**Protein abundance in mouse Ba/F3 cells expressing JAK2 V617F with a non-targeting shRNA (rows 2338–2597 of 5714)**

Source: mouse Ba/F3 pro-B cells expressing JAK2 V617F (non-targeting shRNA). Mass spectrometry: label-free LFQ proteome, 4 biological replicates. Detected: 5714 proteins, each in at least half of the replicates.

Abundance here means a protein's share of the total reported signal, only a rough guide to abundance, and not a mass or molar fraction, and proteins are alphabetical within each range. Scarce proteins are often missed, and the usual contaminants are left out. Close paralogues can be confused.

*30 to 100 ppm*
- Aaas [P58742]
- Aamp [Q3TJ22]
- Acadsb [Q9DBL1]
- Acot13 [Q9CQR4]
- Acsl1 [P41216]
- Actr1b [Q8R5C5]
- Adprs [Q8CG72]
- Aftph [Q80WT5]
- Ago2 [Q8CJG0]
- Ahsa2 [Q8N9S3]
- Akap1 [O08715]
- Akap13 [E9Q394]
- Akr7a2 [Q8CG76]
- Ankrd17 [Q99NH0]
- Ankrd28 [Q505D1]
- Anln [Q8K298]
- Ap3s1 [Q9DCR2]
- Arfgef2 [A2A5R2]
- Arl6ip5 [Q8R5J9]
- Ascc3 [E9PZJ8]
- Bcat2 [O35855]
- Bod1l [E9Q6J5]
- Bud31 [Q6PGH1]
- Ccs [Q9WU84]
- Cd63 [P41731]
- Cdc23 [Q8BGZ4]
- Cep170 [Q6A065]
- Cers2 [Q924Z4]
- Chchd4 [Q8VEA4]
- Chek1 [O35280]
- Chlsn [Q9CXL3]
- Chmp1b2 [Q9CQD4]
- Chp1 [P61022]
- Ciao2b [Q9D187]
- Cit [P49025]
- Cnot3 [Q8K0V4]
- Cnpy3 [Q9DAU1]
- Commd2 [Q8BXC6]
- Comt [O88587]
- Cops7b [Q8BV13]
- Cops8 [Q8VBV7]
- Coro7 [Q9D2V7]
- Cox7c [P17665]
- Creld2 [Q9CYA0]
- Crocc [Q8CJ40]
- Ctdp1 [Q7TSG2]
- Cybc1 [Q3TYS2]
- Cyp20a1 [Q8BKE6]
- D17H6S56E-5 [Q91UZ6]
- Dapp1 [Q9QXT1]
- Ddi2 [A2ADY9]
- Ddx10 [Q80Y44]
- Ddx31 [Q6NZQ2]
- Ddx41 [Q91VN6]
- Dennd4c [A6H8H2]
- Denr [Q9CQJ6]
- Dgkz [Q80UP3]
- Dhx8 [A2A4P0]
- Dido1 [Q8C9B9]
- Dlg1 [Q811D0]
- Dnaja3 [Q99M87]
- Dpf2 [Q61103]
- Drap1 [Q9D6N5]
- Ebp [P70245]
- Ech1 [O35459]
- Efl1 [Q8C0D5]
- Eloa [Q8CB77]
- Emc2 [Q9CRD2]
- Endod1 [Q8C522]
- Ensa [P60840]
- Eny2 [Q9JIX0]
- Ergic3 [Q9CQE7]
- Erlin2 [Q8BFZ9]
- Ezh2 [Q61188]
- Far1 [Q922J9]
- Fcer1g [P20491]
- Fhl3 [Q9R059]
- Fundc2 [Q9D6K8]
- Gak [Q99KY4]
- Gata2 [O09100]
- Gclc [P97494]
- Gid8 [Q9D7M1]
- Glb1 [P23780]
- Gmppa [Q922H4]
- Gng5 [Q80SZ7]
- Gstt1 [Q64471]
- Gtf2e1 [Q9D0D5]
- Gtf3c4 [Q8BMQ2]
- Guk1 [Q64520]
- Gusb [P12265]
- Hdac2 [P70288]
- Hdhd2 [Q3UGR5]
- Helb [Q6NVF4]
- Hikeshi [Q9DD02]
- Hmgcl [P38060]
- Hpcal1 [P62748]
- Imp4 [Q8VHZ7]
- Ints14 [Q8R3P6]
- Ints2 [Q80UK8]
- Ints5 [Q8CHT3]
- Ints6 [Q6PCM2]
- Irgm1 [Q60766]
- Isy1 [Q69ZQ2]
- Jmjd6 [Q9ERI5]
- Kcmf1 [Q80UY2]
- Keap1 [Q9Z2X8]
- Knstrn [Q9D9Z1]
- Kntc1 [Q8C3Y4]
- Kpna6 [O35345]
- Kras [P32883]
- Ksr1 [Q61097]
- Lancl2 [Q9JJK2]
- Leo1 [Q5XJE5]
- Llph [Q9D945]
- Lnpep [Q8C129]
- Lpxn [Q99N69]
- Lsm3 [P62311]
- Map2k3 [O09110]
- Max [P28574]
- Mcrip1 [Q3UGS4]
- Mcts1/Mcts2 [Q9DB27]
- Mcu [Q3UMR5]
- Med1 [Q925J9]
- Mgmt [P26187]
- Mindy1 [Q76LS9]
- Morc2a [Q69ZX6]
- Mrpl13 [Q9D1P0]
- Mrpl38 [Q8K2M0]
- Mrpl39 [Q9JKF7]
- Mrpl45 [Q9D0Q7]
- Mrps16 [Q9CPX7]
- Mrps18b [Q99N84]
- Mrps26 [Q80ZS3]
- Mrps31 [Q61733]
- Mrps35 [Q8BJZ4]
- Mtcl2 [E1U8D0]
- Mydgf [Q9CPT4]
- Myl12b/Myl9 [Q3THE2]
- Ndc1 [Q8VCB1]
- Ndufb6 [Q3UIU2]
- Nedd8 [P29595]
- Nelfa [Q8BG30]
- Nelfb [Q8C4Y3]
- Nfatc2 [Q60591]
- Nfu1 [Q9QZ23]
- Nipsnap2 [O55126]
- Nkrf [Q8BY02]
- Nln [Q91YP2]
- Nol9 [Q3TZX8]
- Nsa2 [Q9CR47]
- Nusap1 [Q9ERH4]
- Ociad1 [Q9CRD0]
- Orc1 [Q9Z1N2]
- Orc2 [Q60862]
- Paf1 [Q8K2T8]
- Pam16 [Q9CQV1]
- Pcca [Q91ZA3]
- Pccb [Q99MN9]
- Pcyox1l [Q8C7K6]
- Pcyt2 [Q922E4]
- Pdxk [Q8K183]
- Pef1 [Q8BFY6]
- Pelo [Q80X73]
- Pgm3 [Q9CYR6]
- Pik3cg [Q9JHG7]
- Pik3r4 [Q8VD65]
- Plcb3 [P51432]
- Pnpo [Q91XF0]
- Pold3 [Q9EQ28]
- Polr1e [Q8K202]
- Ppm1f [Q8CGA0]
- Ppp1r9b [Q6R891]
- Prkdc [P97313]
- Prpf38a [Q4FK66]
- Prps2 [Q9CS42]
- Pstpip2 [Q99M15]
- Ptgr2 [Q8VDQ1]
- Ptpn1 [P35821]
- Ptpn23 [Q6PB44]
- Q91V76 Ester hydrolase C11orf54 homolog
- Qki [Q9QYS9]
- Rab11fip1 [Q9D620]
- Rab35 [Q6PHN9]
- Rabep1 [O35551]
- Rap2c [Q8BU31]
- Rasa3 [Q60790]
- Rbm5 [Q91YE7]
- Rcl1 [Q9JJT0]
- Rnaseh2a [Q9CWY8]
- Rnaseh2c [Q9CQ18]
- Rnf181 [Q9CY62]
- Rpap1 [Q80TE0]
- Rpe [Q8VEE0]
- Rps6ka3 [P18654]
- Rraga/Rragb [Q80X95]
- Sbno1 [Q689Z5]
- Scaf4 [Q7TSH6]
- Sec11a [Q9R0P6]
- Sec16a [E9QAT4]
- Sec24b [Q80ZX0]
- Sepsecs [Q6P6M7]
- Serf2 [P84102]
- Slc1a5 [P51912]
- Slc38a1 [Q8K2P7]
- Slfn9 [B1ARD6]
- Smap1 [Q91VZ6]
- Smarcb1 [Q9Z0H3]
- Snap47 [Q8R570]
- Snip1 [Q8BIZ6]
- Snrpf [P62307]
- Sort1 [Q6PHU5]
- Spc24 [Q9D083]
- Spout1 [Q3UHX9]
- Srp9 [P49962]
- Ssr3 [Q9DCF9]
- Ssu72 [Q9CY97]
- Stambp [Q9CQ26]
- Stim1 [P70302]
- Stk10 [O55098]
- Stk17b [Q8BG48]
- Strn3 [Q9ERG2]
- Stub1 [Q9WUD1]
- Sugp1 [Q8CH02]
- Sun2 [Q8BJS4]
- Synj2bp [Q9D6K5]
- Sypl1 [O09117]
- Tbc1d5 [Q80XQ2]
- Tbcel [Q8C5W3]
- Tdp1 [Q8BJ37]
- Tgs1 [Q923W1]
- Timeless [Q9R1X4]
- Timm10 [P62073]
- Tjap1 [Q9DCD5]
- Tmem265 [E9Q8G3]
- Tmem33 [Q9CR67]
- Tmem43 [Q9DBS1]
- Tnip1 [Q9WUU8]
- Toe1 [Q9D2E2]
- Tom1 [O88746]
- Tpp1 [O89023]
- Trir [Q9D735]
- Trmt5 [Q9D0C4]
- Trmt6 [Q8CE96]
- Tsr2 [Q8C8T8]
- Tut1 [Q8R3F9]
- Uba3 [Q8C878]
- Uba5 [Q8VE47]
- Ube2e1 [P52482]
- Ube2v1 [Q9CZY3]
- Ubr7 [Q8BU04]
- Ufc1 [Q9CR09]
- Unc45a [Q99KD5]
- Urb2 [E9Q7L1]
- Utp3 [Q9JI13]
- Vps28 [Q9D1C8]
- Wac [Q924H7]
- Wdr26 [Q8C6G8]
- Xrn1 [P97789]
- Yars2 [Q8BYL4]
- Ythdf1 [P59326]